== Escherichia coli Metalloprotease LoiP (loiP) ==

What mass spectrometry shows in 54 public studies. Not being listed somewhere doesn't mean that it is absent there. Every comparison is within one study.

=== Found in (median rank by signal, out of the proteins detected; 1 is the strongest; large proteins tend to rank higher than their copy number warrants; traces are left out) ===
  biofilm: rank 790 of 2100 (2 studies, 640 to 940)
  cultured cells (Escherichia coli with Piromyces finnis): rank 710 of 1600 (1 study)
  cultured cells: rank 840 of 1900 (43 studies, middle half 670 to 1100)
  cultured cells (Escherichia coli with Escherichia phage hildybeyeler): rank 1100 of 2400 (1 study)
  cultured cells (Escherichia coli with Escherichia virus T7): rank 1500 of 2700 (1 study)

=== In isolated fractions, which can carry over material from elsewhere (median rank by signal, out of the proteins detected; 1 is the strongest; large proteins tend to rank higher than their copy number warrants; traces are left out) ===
  cultured cells, outer membrane vesicles: rank 47 of 210 (1 study)
  cultured cells, outer membrane: rank 98 of 400 (1 study)
  cultured cells, membrane vesicles, gradient fraction 8: rank 220 of 2000 (1 study)
  cultured cells, membrane vesicles, gradient fraction 10: rank 170 of 1100 (1 study)
  cultured cells, membrane vesicles: rank 200 of 1500 (1 study)
  cultured cells, Tris/Triton X-100-soluble fraction: rank 200 of 820 (1 study)
  cultured cells, membranes: rank 290 of 1600 (2 studies, 190 to 380)
  cultured cells, membrane vesicles, gradient fraction 7: rank 340 of 2000 (1 study)
  cultured cells, membrane vesicles, gradient fraction 11: rank 360 of 1900 (1 study)
  cultured cells, insoluble fraction: rank 360 of 1900 (1 study)
  cultured cells, membrane vesicles, gradient fraction 6: rank 450 of 2000 (1 study)
  cultured cells, membrane vesicles, gradient fraction 5: rank 570 of 2000 (1 study)

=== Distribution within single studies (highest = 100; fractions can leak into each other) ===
  fractions of cultured cells: membrane vesicles, gradient fraction 8 100, membrane vesicles 94, membrane vesicles, gradient fraction 10 84, membrane vesicles, gradient fraction 7 68, down to membrane vesicles, gradient fraction 3 14
  fractions of cultured cells: Tris/Triton X-100-soluble fraction 100, Tris/SDS-soluble fraction 4

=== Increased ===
  editing-deficient IleRS vs wild-type IleRS, both with clpB deletion and valine added [Escherichia coli K-12 cells]: 1.7-fold (n=4)
  editing-deficient IleRS vs wild-type IleRS, both with clpB deletion and norvaline added [Escherichia coli K-12 cells]: 2-fold (n=4)
  valine added vs no addition, editing-deficient IleRS with clpB deletion [Escherichia coli K-12 cells]: 1.7-fold (n=4)
  norvaline added vs no addition, editing-deficient IleRS with clpB deletion [Escherichia coli K-12 cells]: 1.8-fold (n=4)
  valine added vs no addition, editing-deficient IleRS [Escherichia coli K-12 cells]: 1.5-fold (n=4)
  aerobic vs anaerobic growth, wild type [Escherichia coli K-12 MG1655 cells grown in MOPS glucose minimal medium]: 2.4-fold (n=3)
  sdsR deletion vs wild type [Escherichia coli K-12 MG1655 cells grown in Gutnick minimal medium and nitrogen-starved for 24 h]: 1.5-fold (n=3)

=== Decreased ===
  nanopillar surface NW-850-5 vs smooth titanium control surface [Escherichia coli K12 cells recovered from titanium discs after 24 h]: 1.6-fold (n=3)
  fur deletion vs wild type, aerobic growth [Escherichia coli K-12 MG1655 cells grown in MOPS glucose minimal medium]: 2.7-fold (n=3)
  early stationary phase vs exponential phase [Escherichia coli K-12 DH5α cells grown in M9LB medium]: 1.5-fold (n=3)
  corramycin (0.125x MIC) vs DMSO [Escherichia coli ATCC 25922 cells grown in LB to early stationary phase]: 2.1-fold (n=4)
  evolved K4Me1 vs K4e parental strain [engineered formatotrophic Escherichia coli K4 strains]: 6.8-fold (n=3)

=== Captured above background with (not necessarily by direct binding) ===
  DXPS-ABP 1 adduct pull-down vs biotin control [pull-downs from Escherichia coli MG1655 lysate with immobilized DXPS-ABP 1 adducts]: 3.3-fold (n=3, technical repeats)

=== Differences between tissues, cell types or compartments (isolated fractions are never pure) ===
  Tris/Triton X-100-soluble fraction vs Tris-soluble fraction [Escherichia coli K-12 MG1655 cells grown in LB to early stationary phase]: quantified only in Triton-soluble (n=3)